== Rattus norvegicus Rhot2, Mitochondrial Rho GTPase 2 ==

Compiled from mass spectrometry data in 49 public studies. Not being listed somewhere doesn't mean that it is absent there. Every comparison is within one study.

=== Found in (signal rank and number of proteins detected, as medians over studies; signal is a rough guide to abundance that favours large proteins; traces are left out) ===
• kidney tubules [rank 1400 of 5900 (1 study)]
• spinal cord [rank 1800 of 5500 (4 studies, 1100 to 2600)]
• heart ventricle [rank 1200 of 2100 (1 study)]
• cardiomyocytes [rank 1500 of 3500 (2 studies, 900 to 2100)]
• left ventricle [rank 1900 of 5400 (1 study)]
• glomerulus [rank 2100 of 6200 (1 study)]
• heart [rank 1900 of 4600 (5 studies, 1500 to 2800)]
• left atrium [rank 2100 of 5600 (1 study)]
• right atrium [rank 2200 of 5700 (1 study)]
• neurointermediate lobe of pituitary [rank 2500 of 7400 (2 studies, 1800 to 3300)]
• primitive heart tube [rank 2500 of 7100 (1 study)]
• lateral septum [rank 1900 of 3800 (1 study)]
• cerebellum molecular layer [rank 2200 of 5100 (1 study)]
• kidney [rank 2000 of 4000 (6 studies, 1700 to 2900)]
• cerebellar white matter [rank 2200 of 4900 (1 study)]
• right ventricle [rank 2300 of 5300 (1 study)]
• atrial cardiomyocytes [rank 2100 of 4400 (1 study)]
• brain [rank 1900 of 3200 (5 studies, 1700 to 2500)]
• hippocampus [rank 2900 of 6800 (4 studies, 2500 to 3400)]
• medial amygdala [rank 2300 of 4500 (1 study)]
• heart left ventricle [rank 2000 of 3400 (3 studies, 650 to 2400)]
• heart primordium [rank 3000 of 7200 (1 study)]
• PC12 cells [rank 2200 of 3600 (1 study)]
• INS-1 832/13 cells [rank 2200 of 3200 (1 study)]
• liver [rank 2400 of 3700 (4 studies, 1200 to 2800)]
• INS-1E cells [rank 4200 of 10000 (1 study)]
• NR8383 cells [rank 3400 of 6000 (1 study)]
• submandibular gland [rank 3000 of 4700 (1 study)]
• nucleus accumbens [rank 3400 of 5900 (2 studies, 3000 to 3900)]
• bone marrow mesenchymal stromal cells [rank 3900 of 7300 (1 study)]
• cultured neuronal cells [rank 3600 of 6300 (1 study)]
• trigeminal ganglion [rank 3200 of 4800 (1 study)]
• frontal cortex [rank 4600 of 6700 (1 study)]

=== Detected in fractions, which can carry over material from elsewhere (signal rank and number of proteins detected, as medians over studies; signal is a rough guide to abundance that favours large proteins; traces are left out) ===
• INS-1E cells, nucleus [rank 1400 of 9300 (1 study)]
• INS-1E cells, membranes [rank 2700 of 9300 (1 study)]

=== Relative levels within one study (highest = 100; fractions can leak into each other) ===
• fractions of INS-1E cells: nucleus 100, membranes 30, whole 16

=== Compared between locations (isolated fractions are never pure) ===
• membrane fraction vs total lysate, in Rattus norvegicus INS-1E cells: 1.6-fold higher (n=3)
• nucleus vs total lysate, in Rattus norvegicus INS-1E cells: 6.1-fold higher (n=3)
• tubules vs glomeruli, after ex vivo perifusion, in Rattus norvegicus: 2.2-fold higher (n=3)